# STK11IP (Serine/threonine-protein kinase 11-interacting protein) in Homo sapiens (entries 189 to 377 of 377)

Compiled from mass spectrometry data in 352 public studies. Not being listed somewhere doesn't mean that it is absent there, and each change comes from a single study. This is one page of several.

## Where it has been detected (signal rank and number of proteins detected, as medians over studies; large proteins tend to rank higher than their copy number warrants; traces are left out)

TT cells	#4700 of 8100 (1 study)
HUVEC	#4900 of 8900 (2 studies, 3400 to 6400)
choroid plexus organoids	#4200 of 6300 (1 study)
Huh7 cells (Homo sapiens with SARS coronavirus)	#4200 of 6500 (1 study)
293T cells (Homo sapiens with Severe acute respiratory syndrome coronavirus 2)	#4600 of 7600 (1 study)
U-937 cells	#4000 of 5800 (1 study)
293T cells	#4600 of 7600 (1 study)
KBM-7 cells	#4600 of 7500 (1 study)
A549 cells (Homo sapiens with Simian adenovirus Y25 with Severe acute respiratory syndrome coronavirus 2)	#4200 of 6400 (1 study)
myocardium	#4100 of 6000 (1 study)
HepG2 cells	#4800 of 8000 (6 studies, 1700 to 6300)
MelJuSo cells	#4300 of 6700 (1 study)
mesenchymal stem cells	#4400 of 6800 (1 study)
KM12C cells	#4400 of 6800 (1 study)
kidney	#4300 of 6400 (1 study)
HaCaT cells	#5100 of 9000 (2 studies, 4300 to 5800)
U2OS cells	#4800 of 8000 (5 studies, 3200 to 6100)
embryoid bodies	#5200 of 9500 (1 study)
IMR-90 cells	#4600 of 7500 (1 study)
A549 cells (Homo sapiens with Influenza A virus)	#5100 of 8800 (2 studies, 4000 to 6100)
HCT116 cells	#4600 of 7200 (5 studies, 3300 to 6100)
iPSC-derived neural cells	#4900 of 8300 (1 study)
kidney tubulointerstitium	#4500 of 6800 (1 study)
embryonic stem cells	#5100 of 8900 (1 study)
mobilized peripheral blood CD34+ cells	#5000 of 8300 (1 study)
GSC456 glioblastoma stem cells	#4600 of 7000 (1 study)
lung	#5400 of 9800 (2 studies, 4500 to 6400)
pancreas	#4400 of 6400 (1 study)
NB1 cells	#5000 of 8300 (2 studies, 4300 to 5700)
umbilical vein endothelial cells	#4400 of 6500 (1 study)
KM12SM cells	#4500 of 6700 (1 study)
prostate cancer organoids	#4700 of 7100 (1 study)
SK-N-BE(2) cells	#4800 of 7600 (1 study)
jejunal mucosa	#4500 of 6400 (1 study)
pancreatic neuroendocrine neoplasm	#4700 of 7000 (1 study)
lymphoma cell lines	#5400 of 9100 (1 study)
head and neck squamous cell carcinoma tumor	#5400 of 9200 (1 study)
T-REx-293 cells	#5300 of 8900 (1 study)
articular chondrocytes	#4800 of 7200 (1 study)
HT-1080 cells	#5200 of 8500 (2 studies, 4800 to 5600)
urothelial cells (Homo sapiens with BK polyomavirus)	#4900 of 7500 (1 study)
OECM-1 cells	#4600 of 6700 (1 study)
giant cell tumor of bone cells	#4800 of 7000 (1 study)
PC-3 cells	#5200 of 8300 (2 studies, 4600 to 5700)
pancreatic tumor	#5200 of 8200 (2 studies, 4300 to 6000)
SNU-423 cells	#4600 of 6600 (1 study)
urothelial cells	#4900 of 7500 (1 study)
medulloblastoma tumor	#5200 of 8300 (1 study)
DLD-1 cells	#5400 of 8900 (3 studies, 3500 to 5400)
hESC-derived organoids	#4800 of 7200 (1 study)
VCaP cells	#4800 of 7100 (1 study)
prefrontal cortex	#5300 of 8500 (1 study)
cerebral organoids	#5000 of 7500 (3 studies, 4400 to 5100)
medulloblastoma	#5000 of 7700 (2 studies, 5000 to 5100)
trophectoderm-like cells	#5400 of 8600 (1 study)
synovial membrane	#4800 of 7000 (1 study)
SNU-C5 cells (Homo sapiens with Escherichia coli)	#5600 of 9100 (1 study)
induced pluripotent stem cells	#5200 of 8000 (8 studies, middle half 4600 to 5500)
COR-L24 cells	#5400 of 8500 (1 study)
LNCaP cells	#5500 of 8800 (1 study)
SNU-C5 cells	#5200 of 8000 (1 study)
osteoblasts	#5000 of 7100 (1 study)
breast	#5100 of 7300 (1 study)
A2780 cells	#5200 of 7600 (2 studies, 5100 to 5300)
MCF7 and T47D cells	#5200 of 7400 (1 study)
renal proximal tubular epithelial cells	#5200 of 7500 (1 study)
KCNR cells	#5700 of 8700 (1 study)
SK-MEL-147 cells	#5500 of 8000 (1 study)
prostate cancer cells	#6100 of 9600 (1 study)
SW1463 cells	#5700 of 8600 (1 study)
Flp-In T-REx 293 cells	#5700 of 8300 (1 study)
OPM-2 cells	#5600 of 8100 (1 study)
MAST109 cells	#5900 of 8700 (1 study)
Mast97 cells	#6000 of 8700 (1 study)
colorectal tumor	#6900 of 10000 (1 study)

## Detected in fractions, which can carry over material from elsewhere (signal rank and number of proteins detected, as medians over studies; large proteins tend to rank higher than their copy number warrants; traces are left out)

HEK293T cells, lysosomes	#87 of 2700 (1 study)
K562 cells, lysosomes	#150 of 3700 (1 study)
A549 cells, late endosomes (Homo sapiens with Influenza A virus)	#230 of 7200 (1 study)
SK-N-AS cells, plasma membrane	#510 of 4400 (1 study)
SK-N-BE(2)-C cells, plasma membrane	#630 of 4900 (1 study)
K562 cells, lysosomal insoluble fraction	#560 of 3600 (1 study)
NGP cells, plasma membrane	#910 of 5500 (1 study)
A549 cells, early endosomes (Homo sapiens with Influenza A virus)	#1200 of 7400 (1 study)
NBL-S cells, plasma membrane	#1100 of 4800 (1 study)
NLF cells, plasma membrane	#1300 of 4300 (1 study)

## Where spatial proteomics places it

lysosome (UniProt gives cytoplasm)	U2OS cells, Flp-In 293 cells, MRC-5 cells, fibroblasts, liver, HEK293 cells, SGBS adipocytes, SGBS preadipocytes, CFBE41o- cells, A549 cells
Golgi apparatus, including endosome and lysosome (UniProt gives cytoplasm)	HCC827 cells, MCF7 cells, NCI-H322 cells, U251 cells

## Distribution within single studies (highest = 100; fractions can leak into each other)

HCC2157 cells 100, BT-549 cells 79, MDA-MB-453 cells 77, SUM185PE cells 65, down to HCC1937 cells 45
Kupffer cells 100, hepatic stellate cells 83, liver sinusoidal endothelial cells 34, hepatocytes 18
HL-60 cells 100, SKM-1 cells 83, MV4-11 cells 81, ML-2 cells 71, down to Mono-Mac-6 cells 15
SK-MEL-3 cells 100, SK-MEL-1 cells 65, SH-4 cells 65, A375 cells 52, down to G-361 cells 34
COG-LL-355h cells 100, MHH-CALL-4 cells 85, Kasumi-10 cells 79, Kasumi-2 cells 79, down to DND-41 cells 34

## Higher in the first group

adrenal gland tissue from children | adrenocortical tumour vs normal adrenal tissue | 1.6× (n=32)
human CHLA-10 Ewing sarcoma cells with doxycycline-inducible EWSR1-FLI1 shRNA | doxycycline-induced EWSR1-FLI1 knockdown vs untreated | 1.6× (n=3)
10-week cortical organoids differentiated from human induced pluripotent stem cells vs human induced pluripotent stem cells (UCLiOO017-A-1 line) | cortical organoids (IDMA medium) vs undifferentiated iPSCs | 1.8× (n=3)
human neocortex-derived neuroepithelial stem cell cultures | 120 days of differentiation vs undifferentiated stem cells | 1.9× (n=2)
NP-40-soluble fraction of human IMR90 lung fibroblasts | replicative senescent vs proliferative, both ATP-supplemented | 1.7× (n=4)
induced hepatocytes differentiated from human iPSCs in culture vs human induced pluripotent stem cells | induced hepatocytes vs iPSCs, both control | 1.6× (n=5)
human hiPSC-derived Ngn2-induced neurons vs human hiPSCs | Ngn2-induced neurons (18 days) vs hiPSCs | 2.2× (n=2)
H9 human embryonic stem cells differentiating into induced neurons by NGN2 induction | day 4 vs day 0 of neuronal differentiation | 1.3× (n=2)
H9 human embryonic stem cells differentiating into induced neurons by NGN2 induction | day 8 vs day 0 of neuronal differentiation | 1.4× (n=2)
H9 human embryonic stem cells differentiating into induced neurons by NGN2 induction | day 10 vs day 0 of neuronal differentiation | 1.3× (n=2)
human induced pluripotent stem cells differentiated into keratinocytes in culture | day 17 of differentiation vs day 0 | 2.1× (n=5)
human Ff-I01 iPSCs differentiated into hepatocyte-like cells in 2D culture | day 7 of differentiation vs day 0 iPSCs | 1.4× (n=3)
human Ff-I01 iPSCs differentiated into hepatocyte-like cells in 2D culture | day 11 of differentiation vs day 0 iPSCs | 1.4× (n=3)
human Ff-I01 iPSCs differentiated into hepatocyte-like cells in 2D culture | day 13 of differentiation vs day 0 iPSCs | 1.6× (n=3)
human Ff-I01 iPSCs differentiated into hepatocyte-like cells in 2D culture | day 17 of differentiation vs day 0 iPSCs | 2.9× (n=2)
human Ff-I01 iPSCs differentiated into hepatocyte-like cells in 2D culture | day 21 of differentiation vs day 0 iPSCs | 2.3× (n=3)
human MDA-MB-231 breast cancer cells | palbociclib (7 days) vs DMSO, in serum-containing medium | 1.4× (n=2)
human MDA-MB-231 breast cancer cells | palbociclib (7 days) vs DMSO, serum-free medium for the last 24 h | 1.4× (n=3)
pancreatic cells differentiated in vitro from human embryonic stem cell line HUES8 | day 59 duct-like organoids vs day 13 pancreatic progenitors | 1.6× (n=3)
human RC-K8 lymphoma cell clones | ZNF217 knockout vs wild type | 1.3× (n=4)
human SH-SY5Y neuroblastoma cells | differentiated vs undifferentiated, wild type | 1.9× (n=3)
human SH-SY5Y neuroblastoma cells | differentiation for 10 days vs undifferentiated, wild type | 2.3× (n=3)
human THP-1 cells | Semliki Forest virus infection vs mock | quantified only in SFV infected (n=4)
PMA-differentiated human THP-1 macrophages vs human THP-1 cells | PMA-differentiated M0 macrophages vs undifferentiated THP-1 monocytes | 1.9× (n=3)
human VL-17A cells (HepG2 derivative overexpressing alcohol dehydrogenase and CYP2E1) | 100 mM ethanol for 48 h vs untreated | 1.6× (n=5)
human WI-38 fibroblast cells | aging vs control | 1.8×

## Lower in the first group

primary B cells isolated from human peripheral blood and cultured | EBV infection (4 days) vs uninfected | 1.9× (n=3)
primary B cells isolated from human peripheral blood and cultured | EBV infection (7 days) vs uninfected | 2.3× (n=3)
primary B cells isolated from human peripheral blood and cultured | EBV infection (14 days) vs uninfected | 2.1× (n=3)
primary B cells isolated from human peripheral blood and cultured | EBV infection (28 days) vs uninfected | 2.2× (n=3)
patient-derived GNS166 glioma stem cells cultured as adherent neural stem cell cultures | 5 µM FRB44 vs untreated | 1.9× (n=4)
patient-derived GNS166 glioma stem cells cultured as adherent neural stem cell cultures | 5 µM FRB56 vs untreated | 1.9× (n=4)
human HEK293T cells | MG132 vs DMSO in complete medium | 2.3× (n=4)
lysosomes purified from human HEK293T cells | LYSET knockout vs wild type | 2.5× (n=3)
proliferative early-passage human IMR90 lung fibroblasts | DMAG-17 (3 days) vs untreated | 1.6× (n=3)
human induced pluripotent stem cells 201B7 vs human dermal fibroblasts HDF1388 in culture | iPSC 201B7 vs parental dermal fibroblasts | 2.1× (n=3)
human KOLF2.1J iPSCs differentiated into neurons in culture | day 10 of neuronal differentiation vs undifferentiated iPSCs | 1.6× (n=5)
human KOLF2.1J iPSCs differentiated into neurons in culture | day 14 of neuronal differentiation vs undifferentiated iPSCs | 2.2× (n=5)
human KOLF2.1J iPSCs differentiated into neurons in culture | day 21 of neuronal differentiation vs undifferentiated iPSCs | 1.7× (n=5)
lysosomes isolated by Lyso-IP from human K562 CRISPRi cells (total lysosomal extract) | ATP6V1E1 knockdown vs non-targeting control | 2× (n=3)
human LNCaP prostate cancer cells vs human RWPE-1 benign prostate epithelial cells | LNCaP prostate cancer cells vs benign RWPE-1 cells, both in MEM | 3.3× (n=3)
human NCI-H1944 lung adenocarcinoma cells | IFN-γ (24 h) vs no IFN-γ, both with PTP4A1 siRNA | 1.3× (n=3)
human PaTu-8902 pancreatic cancer cells | 5 uM brequinar (7 days) vs DMSO | 1.5× (n=3)
in vitro differentiated human SGBS adipocytes | rosiglitazone vs DMSO (8 days) | 1.5× (n=3)
human SUM159 breast cancer cells | MZ1-resistant vs parental | 4.9× (n=4)

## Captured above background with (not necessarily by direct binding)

lysosome immunoprecipitates (LysoIP, HA-tagged) from patient-derived glioblastoma stem-like cells vs FLAG-tag control immunoprecipitates from patient-derived glioblastoma stem-like cells | HA lysosome IP vs FLAG control IP, both DMSO-treated | quantified only in HA DMSO (n=4)
lysosome immunoprecipitates (LysoIP, HA-tagged) from patient-derived glioblastoma stem-like cells vs FLAG-tag control immunoprecipitates from patient-derived glioblastoma stem-like cells | HA lysosome IP vs FLAG control IP, both mepazine-treated | quantified only in HA mepazine (n=4)
lysosome immunoprecipitations from human 293T cells expressing tagged TMEM192 | TMEM192-3xHA vs TMEM192-2xFLAG IP, in TECPR2 mutant cells | 4.7× (n=4)
streptavidin pull-downs of APEX2-biotinylated proteins from human HEK293T cells | lysosomal APEX2 (LAMP1) vs cytosolic APEX2 (NES) | 43× (n=3)
streptavidin pull-downs of APEX2-biotinylated proteins from human HEK293T cells | late endosome/lysosome APEX2 (LAMTOR1) vs cytosolic APEX2 (NES) | 9.4× (n=3)
anti-galectin-9 immunoprecipitates from human monocyte-derived dendritic cells vs anti-IgG isotype control immunoprecipitates from human monocyte-derived dendritic cells | galectin-9 IP vs isotype IgG IP | quantified only in Gal9 IP (n=3)

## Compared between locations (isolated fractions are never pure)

Homo sapiens A549 cells | late vs early endosomes, infected without amphotericin B | 8.7× higher (n=3)
laser-microdissected epithelial cells from human fallopian tube lesions and high-grade serous carcinoma | FOXJ1-positive vs FOXJ1-negative epithelium | 2× higher (n=25)
Homo sapiens HEK293F cells | nuclear fraction vs cytoplasmic fraction | quantified only in cytoplasm input (n=4)
human HEK293T cells expressing cleavable epitope-tagged REEP5 | microsomes vs cell lysate | 1.5× higher (n=3)
Homo sapiens | hepatic stellate cells vs hepatocytes | 4.7× higher (n=3)
Homo sapiens | islets vs exocrine tissue, non-pregnant | 1.5× higher (n=6)

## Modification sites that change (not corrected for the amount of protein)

S387 phosphorylation (Q8N1F8): human foreskin fibroblast HFF-1 cells | monkeypox virus infection (24 h) vs mock | 1.9× lower (n=5)
S387 phosphorylation (Q8N1F8): human retinal pigment epithelial cells | okadaic acid vs untreated | 1.6× lower (n=3)
S387 phosphorylation (Q8N1F8): human RPE-1 retinal pigment epithelial cells | DYRK1A(WT)-SFB overexpression vs parental | 1.3× higher (n=4)
S387 phosphorylation (Q8N1F8): human RPE-1 retinal pigment epithelial cells | kinase-dead DYRK1A(K188R)-SFB vs wild-type DYRK1A-SFB overexpression | 1.4× lower (n=4)
S387 phosphorylation (Q8N1F8): human pluripotent stem cells differentiating into cerebral organoids | 8 days vs 0 min of differentiation | 1.3× lower (n=4)
S389 phosphorylation (Q8N1F8): human A549-ACE2 cells | SARS-CoV-2 infection (24 h) vs mock | 1.9× lower (n=3)
S389 phosphorylation (Q8N1F8): human RPE-1 retinal pigment epithelial cells | DYRK1A(WT)-SFB overexpression vs parental | 1.4× higher (n=4)
S389 phosphorylation (Q8N1F8): human RPE-1 retinal pigment epithelial cells | kinase-dead DYRK1A(K188R)-SFB vs wild-type DYRK1A-SFB overexpression | 1.5× lower (n=4)
S389 phosphorylation (Q8N1F8): human SU-DHL-4 cells | additional 10% serum (10 min) vs untreated | 2.6× higher (n=4)
S392 phosphorylation (Q8N1F8): human BL-2 Burkitt lymphoma cells | rapamycin vs DMSO, both with anti-IgM | 1.8× lower (n=2)
S392 phosphorylation (Q8N1F8): human foreskin fibroblast HFF-1 cells | monkeypox virus infection (12 h) vs mock | 1.7× lower (n=5)
S392 phosphorylation (Q8N1F8): human foreskin fibroblast HFF-1 cells | monkeypox virus infection (24 h) vs mock | 3.4× lower (n=5)
S404 phosphorylation (Q8N1F8): human A549 cells | HBSS starvation (1 h) vs fed DMEM | 2.1× lower (n=6)
S404 phosphorylation (Q8N1F8): human NCI-H358 lung cancer cells | MRTX1257 (72 h) vs DMSO | 1.4× higher (n=4)
S404 phosphorylation (Q8N1F8): human HaCaT cells | 10% serum (10 min) vs untreated | 1.6× lower (n=4)
S404 phosphorylation (Q8N1F8): human ML-1 cells | 10% serum (10 min) vs untreated | 2.2× lower (n=4)
S404 phosphorylation (Q8N1F8): human SU-DHL-4 cells | additional 10% serum (10 min) vs untreated | 1.8× higher (n=4)
S470 phosphorylation (Q8N1F8): differentiated human SGBS adipocytes at day 12 | 2 µM rosiglitazone vs solvent control | 3.1× higher (n=4)
S482 phosphorylation (Q8N1F8): human Jurkat T cells | activation for 15 min vs unstimulated | 2.9× lower (n=3)
S482 phosphorylation (Q8N1F8): human MIA PaCa-2 pancreatic cancer cells | MRTX1257 (24 h) vs DMSO | 1.7× lower (n=4)
S482 phosphorylation (Q8N1F8): human OVCAR5 ovarian cancer cells | cisplatin for 24 h vs untreated, V5-CT45 cells | 1.7× lower (n=4)
S482 phosphorylation (Q8N1F8): human retinal pigment epithelial cells | okadaic acid vs untreated | 1.4× lower (n=3)
S482 phosphorylation (Q8N1F8): human RPE-1 retinal pigment epithelial cells | kinase-dead DYRK1A(K188R)-SFB vs wild-type DYRK1A-SFB overexpression | 2.5× lower (n=4)
S599 phosphorylation (Q8N1F8): human RC-K8 lymphoma cell clones | ZNF217 knockout vs wild type | 1.8× higher (n=4)
S599 phosphorylation (Q8N1F8): human skin-derived mast cells cultured from skin | SCF (30 min) vs untreated | 3.7× higher (n=3)
S599 phosphorylation (Q8N1F8): human skin-derived mast cells cultured from foreskin tissue | SCF (30 min) vs untreated | 3.7× higher (n=3)
S761 phosphorylation (Q8N1F8): human retinal pigment epithelial cells | USP7 inhibitor (2 h) vs untreated | 1.3× lower (n=3)
S761 phosphorylation (Q8N1F8): human retinal pigment epithelial cells | USP7 inhibitor (4 h) vs untreated | 1.4× lower (n=2)
S761 phosphorylation (Q8N1F8): human retinal pigment epithelial cells | okadaic acid vs untreated | 1.5× lower (n=3)
S761 phosphorylation (Q8N1F8): human RPE-1 retinal pigment epithelial cells | DYRK1A(WT)-SFB overexpression vs parental | 1.7× higher (n=4)
S761 phosphorylation (Q8N1F8): human RPE-1 retinal pigment epithelial cells | kinase-dead DYRK1A(K188R)-SFB vs wild-type DYRK1A-SFB overexpression | 1.9× lower (n=4)
S761 phosphorylation (Q8N1F8): differentiated human SGBS adipocytes at day 12 vs human SGBS preadipocytes | differentiated adipocytes (solvent) vs preadipocytes | 8.5× lower (n=4)
S773 phosphorylation (Q8N1F8): human HepG2 cells | 10% serum (10 min) vs untreated | 3.3× higher (n=4)
S773 phosphorylation (Q8N1F8): human RPE-1 retinal pigment epithelial cells | DYRK1A(WT)-SFB overexpression vs parental | 1.5× higher (n=4)
S773 phosphorylation (Q8N1F8): human RPE-1 retinal pigment epithelial cells | kinase-dead DYRK1A(K188R)-SFB vs wild-type DYRK1A-SFB overexpression | 1.5× lower (n=4)
S775 phosphorylation (Q8N1F8): human RPE-1 retinal pigment epithelial cells | DYRK1A(WT)-SFB overexpression vs parental | 2× higher (n=4)
S775 phosphorylation (Q8N1F8): human RPE-1 retinal pigment epithelial cells | kinase-dead DYRK1A(K188R)-SFB vs wild-type DYRK1A-SFB overexpression | 1.8× lower (n=4)
S777 phosphorylation (Q8N1F8): human A549 cells | HBSS starvation (1 h) vs fed DMEM | 1.6× lower (n=6)
S777 phosphorylation (Q8N1F8): human DLD-1 cells | 10% serum (10 min) vs untreated | 4× higher (n=4)
T394 phosphorylation (Q8N1F8): human BL-2 Burkitt lymphoma cells | rapamycin vs DMSO, both with anti-IgM | 1.7× lower (n=2)